# Rattus norvegicus LOC100910272 Signal recognition particle subunit SRP72

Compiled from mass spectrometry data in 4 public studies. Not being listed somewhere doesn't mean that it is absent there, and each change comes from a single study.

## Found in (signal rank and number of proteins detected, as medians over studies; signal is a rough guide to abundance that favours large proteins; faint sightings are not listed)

• cardiomyocytes — #750 of 5500 (1 study)
• medial prefrontal cortex — #1900 of 4500 (1 study)
• hippocampus — #2000 of 3800 (2 studies, 1800 to 2200)
• nucleus accumbens — #2800 of 4600 (1 study)

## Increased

• thapsigargin 200 nM (24 h) vs untreated, in rat INS-1E insulinoma cells: 1.9x (n=2)